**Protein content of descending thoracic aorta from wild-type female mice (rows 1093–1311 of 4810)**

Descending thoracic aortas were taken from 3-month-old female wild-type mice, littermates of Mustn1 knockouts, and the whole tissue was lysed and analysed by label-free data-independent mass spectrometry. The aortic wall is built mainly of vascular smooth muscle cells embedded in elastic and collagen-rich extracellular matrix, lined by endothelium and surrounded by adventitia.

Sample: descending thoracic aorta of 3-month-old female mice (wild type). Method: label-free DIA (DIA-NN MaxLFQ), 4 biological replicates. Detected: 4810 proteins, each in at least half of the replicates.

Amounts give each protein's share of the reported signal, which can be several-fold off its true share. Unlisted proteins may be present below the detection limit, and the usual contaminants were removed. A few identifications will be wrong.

rank,gene,accession,protein name,abundance (ppm)
1093,Man2b2,O54782,Epididymis-specific alpha-mannosidase,100
1094,Nedd4,P46935,E3 ubiquitin-protein ligase NEDD4,100
1095,Dync1i2,O88487,Cytoplasmic dynein 1 intermediate chain 2,100
1096,Sord,Q64442,Sorbitol dehydrogenase,100
1097,Arpin,Q9D0A3,Arpin,100
1098,Gsr,P47791,"Glutathione reductase, mitochondrial",100
1099,Nup93,Q8BJ71,Nuclear pore complex protein Nup93,100
1100,Acyp2,P56375,Acylphosphatase-2,100
1101,Mtx1,P47802,Metaxin-1,100
1102,Sarnp,Q9D1J3,SAP domain-containing ribonucleoprotein,100
1103,Nono,Q99K48,Non-POU domain-containing octamer-binding protein,100
1104,Sptb,P15508,"Spectrin beta chain, erythrocytic",100
1105,Sugt1,Q9CX34,Protein SGT1 homolog,100
1106,Plin3,Q9DBG5,Perilipin-3,100
1107,U2af1,Q9D883,Splicing factor U2AF 35 kDa subunit,100
1108,Copa,Q8CIE6,Coatomer subunit alpha,100
1109,Gucy1b1,O54865,Guanylate cyclase soluble subunit beta-1,100
1110,Serpinf1,P97298,Pigment epithelium-derived factor,99
1111,Alyref,O08583,THO complex subunit 4,99
1112,Copg1,Q9QZE5,Coatomer subunit gamma-1,99
1113,Ola1,Q9CZ30,Obg-like ATPase 1,99
1114,Kras,P32883,GTPase KRas,99
1115,Apoc1,P34928,Apolipoprotein C-I,99
1116,Rab5a,Q9CQD1,Ras-related protein Rab-5A,99
1117,Rpl4,Q9D8E6,Large ribosomal subunit protein uL4,99
1118,Camk2d,Q6PHZ2,Calcium/calmodulin-dependent protein kinase type II subunit delta,99
1119,Gars1,Q9CZD3,Glycine--tRNA ligase,98
1120,Naalad2,Q9CZR2,N-acetylated-alpha-linked acidic dipeptidase 2,98
1121,Psmc6,P62334,26S proteasome regulatory subunit 10B,98
1122,Dhrs7,Q9CXR1,Dehydrogenase/reductase SDR family member 7,98
1123,Mthfd1,Q922D8,"C-1-tetrahydrofolate synthase, cytoplasmic",98
1124,Ndufa10,Q99LC3,"NADH dehydrogenase [ubiquinone] 1 alpha subcomplex subunit 10, mitochondrial",98
1125,Acaa1a,Q921H8,"3-ketoacyl-CoA thiolase A, peroxisomal",98
1126,Nit1,Q8VDK1,Deaminated glutathione amidase,98
1127,Mtco1,P00397,Cytochrome c oxidase subunit 1,98
1128,Arl6ip5,Q8R5J9,PRA1 family protein 3,98
1129,Ndufv3,Q3U422,"Isoform of Q8BK30, NADH dehydrogenase [ubiquinone] flavoprotein 3, mitochondrial",98
1130,Iars2,Q8BIJ6,"Isoleucine--tRNA ligase, mitochondrial",97
1131,Loxl1,P97873,Lysyl oxidase homolog 1,97
1132,Psmd4,O35226,26S proteasome non-ATPase regulatory subunit 4,97
1133,Vps26a,P40336,Vacuolar protein sorting-associated protein 26A,97
1134,Trim28,Q62318,Transcription intermediary factor 1-beta,97
1135,Aco1,P28271,Cytoplasmic aconitate hydratase,97
1136,Fbl,P35550,rRNA 2'-O-methyltransferase fibrillarin,97
1137,Psmc3,O88685,26S proteasome regulatory subunit 6A,97
1138,Sorbs3,Q9R1Z8,Vinexin,97
1139,H2-D1,P01899,"H-2 class I histocompatibility antigen, D-B alpha chain",96
1140,Tmod3,Q9JHJ0,Tropomodulin-3,96
1141,Mapk3,Q63844,Mitogen-activated protein kinase 3,96
1142,Hnrnpul2,Q00PI9,Heterogeneous nuclear ribonucleoprotein U-like protein 2,96
1143,Cbx1,P83917,Chromobox protein homolog 1,96
1144,Gnaq,P21279,Guanine nucleotide-binding protein G(q) subunit alpha,96
1145,Tra2b,P62996,Transformer-2 protein homolog beta,96
1146,Slc25a24,Q8BMD8,Mitochondrial adenyl nucleotide antiporter SLC25A24,96
1147,Apmap,Q9D7N9,Adipocyte plasma membrane-associated protein,96
1148,Abat,P61922,"4-aminobutyrate aminotransferase, mitochondrial",95
1149,Macrod1,Q922B1,ADP-ribose glycohydrolase MACROD1,95
1150,Rbbp4,Q60972,Histone-binding protein RBBP4,95
1151,Pdhx,Q8BKZ9,"Pyruvate dehydrogenase protein X component, mitochondrial",95
1152,Hsd17b8,P50171,(3R)-3-hydroxyacyl-CoA dehydrogenase,95
1153,Dbt,P53395,"Lipoamide acyltransferase component of branched-chain alpha-keto acid dehydrogenase complex, mitochondrial",95
1154,Serpinb1a,Q9D154,Leukocyte elastase inhibitor A,94
1155,Grb2,Q60631,Growth factor receptor-bound protein 2,94
1156,Fkbp2,P45878,Peptidyl-prolyl cis-trans isomerase FKBP2,94
1157,Hnrnpa0,Q9CX86,Heterogeneous nuclear ribonucleoprotein A0,94
1158,Gorasp2,Q99JX3,Golgi reassembly-stacking protein 2,94
1159,Pdap1,Q3UHX2,28 kDa heat- and acid-stable phosphoprotein,94
1160,Tm9sf2,P58021,Transmembrane 9 superfamily member 2,94
1161,Serbp1,Q9CY58,SERPINE1 mRNA-binding protein 1,93
1162,Snrnp70,Q62376,U1 small nuclear ribonucleoprotein 70 kDa,93
1163,Wasf2,Q8BH43,Actin-binding protein WASF2,93
1164,Itgb3,O54890,Integrin beta-3,93
1165,Ndufs6,P52503,"NADH dehydrogenase [ubiquinone] iron-sulfur protein 6, mitochondrial",93
1166,Huwe1,Q7TMY8,E3 ubiquitin-protein ligase HUWE1,93
1167,Samhd1,Q60710,Deoxynucleoside triphosphate triphosphohydrolase SAMHD1,93
1168,Serpinb6b,O08804,NK13,93
1169,Usp14,Q9JMA1,Ubiquitin carboxyl-terminal hydrolase 14,93
1170,Rab6a,P35279,Ras-related protein Rab-6A,92
1171,Cap2,Q9CYT6,Adenylyl cyclase-associated protein 2,92
1172,Gnb2,P62880,Guanine nucleotide-binding protein G(I)/G(S)/G(T) subunit beta-2,92
1173,Nherf2,Q9JHL1,Na(+)/H(+) exchange regulatory cofactor NHE-RF2,92
1174,Mmut,P16332,"Methylmalonyl-CoA mutase, mitochondrial",92
1175,Itih1,Q61702,Inter-alpha-trypsin inhibitor heavy chain H1,92
1176,Clec11a,O88200,C-type lectin domain family 11 member A,92
1177,Igbp1,Q61249,Immunoglobulin-binding protein 1,92
1178,Auh,Q9JLZ3,"Methylglutaconyl-CoA hydratase, mitochondrial",92
1179,Rpl36a,P83882,Large ribosomal subunit protein eL42,91
1180,Nqo1,Q64669,NAD(P)H dehydrogenase [quinone] 1,91
1181,Gng10,Q9CXP8,Guanine nucleotide-binding protein G(I)/G(S)/G(O) subunit gamma-10,91
1182,Uba3,Q8C878,NEDD8-activating enzyme E1 catalytic subunit,91
1183,Uggt1,Q6P5E4,UDP-glucose:glycoprotein glucosyltransferase 1,91
1184,Akr7a2,Q8CG76,Aflatoxin B1 aldehyde reductase member 2,91
1185,H6pd,Q8CFX1,GDH/6PGL endoplasmic bifunctional protein,91
1186,Acsl5,Q8JZR0,Long-chain-fatty-acid--CoA ligase 5,91
1187,Ermp1,Q3UVK0,Endoplasmic reticulum metallopeptidase 1,91
1188,Prkar1a,Q9DBC7,cAMP-dependent protein kinase type I-alpha regulatory subunit,91
1189,Rpl13,P47963,Large ribosomal subunit protein eL13,91
1190,Rpl35a,O55142,Large ribosomal subunit protein eL33,90
1191,Mbnl1,Q9JKP5,Muscleblind-like protein 1,90
1192,Ndrg1,Q62433,Protein NDRG1,90
1193,Grpel1,Q99LP6,"GrpE protein homolog 1, mitochondrial",90
1194,Cryl1,Q99KP3,Lambda-crystallin homolog,90
1195,Eprs1,Q8CGC7,Bifunctional glutamate/proline--tRNA ligase,90
1196,Pfkl,P12382,"ATP-dependent 6-phosphofructokinase, liver type",90
1197,Sqor,Q9R112,"Sulfide:quinone oxidoreductase, mitochondrial",90
1198,Ephb3,P54754,Ephrin type-B receptor 3,90
1199,Prkaca,P05132,cAMP-dependent protein kinase catalytic subunit alpha,90
1200,Ctnnd1,P30999,Catenin delta-1,90
1201,Ewsr1,Q61545,RNA-binding protein EWS,90
1202,Letm1,Q9Z2I0,Mitochondrial proton/calcium exchanger protein,90
1203,Ecm1,Q61508,Extracellular matrix protein 1,90
1204,Hebp1,Q9R257,Heme-binding protein 1,90
1205,Mtdh,Q80WJ7,Protein LYRIC,89
1206,Prorsd1,Q9D820,Prolyl-tRNA synthetase associated domain-containing protein 1,89
1207,Mccc2,Q3ULD5,"Methylcrotonoyl-CoA carboxylase beta chain, mitochondrial",89
1208,Arhgap1,Q5FWK3,Rho GTPase-activating protein 1,89
1209,Atp6v1a,P50516,V-type proton ATPase catalytic subunit A,89
1210,RTRAF,Q9CQE8,"RNA transcription, translation and transport factor protein",89
1211,Nfib,P97863,Nuclear factor 1 B-type,89
1212,Cpne1,Q8C166,Copine-1,89
1213,Hp1bp3,Q3TEA8,Heterochromatin protein 1-binding protein 3,89
1214,Col6a6,Q8C6K9,Collagen alpha-6(VI) chain,89
1215,Akap13,E9Q474,Protein Akap13,89
1216,Hmga1,P17095,High mobility group protein HMG-I/HMG-Y,89
1217,Fkbp9,Q9Z247,Peptidyl-prolyl cis-trans isomerase FKBP9,88
1218,Fat1,F2Z4A3,Protein Fat1,88
1219,Ctbp1,O88712,C-terminal-binding protein 1,88
1220,Ndufb8,Q9D6J5,"NADH dehydrogenase [ubiquinone] 1 beta subcomplex subunit 8, mitochondrial",88
1221,Rbmxl1,Q91VM5,"RNA binding motif protein, X-linked-like-1",88
1222,Svil,Q8K4L3,Supervillin,88
1223,Eif1,P48024,Eukaryotic translation initiation factor 1,88
1224,Tnks1bp1,P58871,182 kDa tankyrase-1-binding protein,88
1225,Sec61a1,P61620,Protein transport protein Sec61 subunit alpha isoform 1,88
1226,Myadm,O35682,Myeloid-associated differentiation marker,87
1227,Nsf,P46460,Vesicle-fusing ATPase,87
1228,Trmt112,Q9DCG9,Multifunctional methyltransferase subunit TRM112-like protein,87
1229,Map1a,Q9QYR6,Microtubule-associated protein 1A,87
1230,Abcb8,Q9CXJ4,Mitochondrial potassium channel ATP-binding subunit,87
1231,Zmpste24,Q80W54,CAAX prenyl protease 1 homolog,87
1232,Snrpd2,P62317,Small nuclear ribonucleoprotein Sm D2,87
1233,Hexb,P20060,Beta-hexosaminidase subunit beta,87
1234,Mat2a,Q3THS6,S-adenosylmethionine synthase isoform type-2,87
1235,Ces2g,E9PV38,Carboxylic ester hydrolase,87
1236,Sfxn1,Q99JR1,Sideroflexin-1,87
1237,Dhx9,O70133,ATP-dependent RNA helicase A,86
1238,Limch1,Q3UH68,LIM and calponin homology domains-containing protein 1,86
1239,Scd1,P13516,Acyl-CoA desaturase 1,86
1240,Nucb2,P81117,Nucleobindin-2,86
1241,Hrg,Q9ESB3,Histidine-rich glycoprotein,86
1242,Atp2b1,G5E829,Plasma membrane calcium-transporting ATPase 1,86
1243,Aldh7a1,Q9DBF1,Alpha-aminoadipic semialdehyde dehydrogenase,86
1244,Ppp1r12c,Q3UMT1,Protein phosphatase 1 regulatory subunit 12C,86
1245,Rap2c,Q8BU31,Ras-related protein Rap-2c,86
1246,Khdrbs1,Q60749,"KH domain-containing, RNA-binding, signal transduction-associated protein 1",86
1247,Tbcb,Q9D1E6,Tubulin-folding cofactor B,86
1248,Pxn,Q8VI36,Paxillin,86
1249,Dnaja2,Q9QYJ0,DnaJ homolog subfamily A member 2,86
1250,Dpy30,Q99LT0,Protein dpy-30 homolog,86
1251,Scarb2,O35114,Lysosome membrane protein 2,86
1252,Tmx1,Q8VBT0,Thioredoxin-related transmembrane protein 1,86
1253,Plpbp,Q9Z2Y8,Pyridoxal phosphate homeostasis protein,86
1254,Pfdn1,Q9CWM4,Prefoldin subunit 1,86
1255,Coro1a,O89053,Coronin-1A,86
1256,Sh3gl1,Q62419,Endophilin-A2,85
1257,Rcn2,Q8BP92,Reticulocalbin-2,85
1258,Gstz1,Q9WVL0,Maleylacetoacetate isomerase,85
1259,Pafah1b1,P63005,Platelet-activating factor acetylhydrolase IB subunit beta,85
1260,Cenpv,Q9CXS4,Centromere protein V,85
1261,Aldh18a1,Q9Z110,Delta-1-pyrroline-5-carboxylate synthase,85
1262,Ruvbl1,P60122,RuvB-like 1,85
1263,Dmtn,Q9WV69,Dematin,85
1264,Cacybp,Q9CXW3,Calcyclin-binding protein,85
1265,Ybx1,P62960,Y-box-binding protein 1,85
1266,Appl1,Q8K3H0,DCC-interacting protein 13-alpha,84
1267,Tfg,Q9Z1A1,Protein Tfg,84
1268,Tardbp,Q921F2,TAR DNA-binding protein 43,84
1269,Eif3b,Q8JZQ9,Eukaryotic translation initiation factor 3 subunit B,84
1270,Gspt1,Q8R050,Eukaryotic peptide chain release factor GTP-binding subunit ERF3A,84
1271,Pck2,Q8BH04,"Phosphoenolpyruvate carboxykinase [GTP], mitochondrial",84
1272,Asah1,Q9WV54,Acid ceramidase,84
1273,Ube2k,P61087,Ubiquitin-conjugating enzyme E2 K,84
1274,Hip1,Q8VD75,Huntingtin-interacting protein 1,84
1275,Pafah1b2,Q61206,Platelet-activating factor acetylhydrolase IB subunit alpha2,83
1276,Sgpl1,Q8R0X7,Sphingosine-1-phosphate lyase 1,83
1277,Rhog,P84096,Rho-related GTP-binding protein RhoG,83
1278,Ptpn11,P35235,Tyrosine-protein phosphatase non-receptor type 11,83
1279,Pcyox1,Q9CQF9,Prenylcysteine oxidase 1,83
1280,Larp1,Q6ZQ58,La-related protein 1,83
1281,Pak2,Q8CIN4,Serine/threonine-protein kinase PAK 2,83
1282,Eif3j1/Eif3j2,Q3UGC7,Eukaryotic translation initiation factor 3 subunit J-A,83
1283,Mical1,Q8VDP3,[F-actin]-monooxygenase MICAL1,83
1284,Cab39l,Q9DB16,Calcium-binding protein 39-like,83
1285,Copb2,O55029,Coatomer subunit beta',82
1286,Tars1,Q9D0R2,"Threonine--tRNA ligase 1, cytoplasmic",82
1287,Pi16,Q9ET66,Peptidase inhibitor 16,82
1288,Arih1,Q9Z1K5,E3 ubiquitin-protein ligase ARIH1,82
1289,Rimoc1,Q8BR90,RAB7A-interacting MON1-CCZ1 complex subunit 1,82
1290,Eif3f,Q9DCH4,Eukaryotic translation initiation factor 3 subunit F,82
1291,Bphl,Q8R164,Serine hydrolase BPHL,82
1292,Gabarapl2,P60521,Gamma-aminobutyric acid receptor-associated protein-like 2,82
1293,Psmd13,Q9WVJ2,26S proteasome non-ATPase regulatory subunit 13,82
1294,G3bp2,P97379,Ras GTPase-activating protein-binding protein 2,82
1295,Ppp1ca,P62137,Serine/threonine-protein phosphatase PP1-alpha catalytic subunit,82
1296,Fkbp4,P30416,Peptidyl-prolyl cis-trans isomerase FKBP4,82
1297,Gart,Q64737,Trifunctional purine biosynthetic protein adenosine-3,81
1298,Gstm4,Q8R5I6,Glutathione S-transferase Mu 4,81
1299,Abcb6,Q9DC29,ATP-binding cassette sub-family B member 6,81
1300,Arcn1,Q5XJY5,Coatomer subunit delta,81
1301,Galk1,Q9R0N0,Galactokinase,81
1302,Jph2,Q9ET78,Junctophilin-2,81
1303,Copz1,P61924,Coatomer subunit zeta-1,81
1304,Hmgn5,Q9JL35,High mobility group nucleosome-binding domain-containing protein 5,81
1305,Tjp1,P39447,Tight junction protein 1,81
1306,Dnm1l,Q8K1M6,Dynamin-1-like protein,81
1307,Arhgef1,Q61210,Rho guanine nucleotide exchange factor 1,81
1308,Eif3c,Q8R1B4,Eukaryotic translation initiation factor 3 subunit C,81
1309,Slc25a12,Q8BH59,"Electrogenic aspartate/glutamate antiporter SLC25A12, mitochondrial",81
1310,Stx4,P70452,Syntaxin-4,81
1311,Plxdc2,Q9DC11,Plexin domain-containing protein 2,81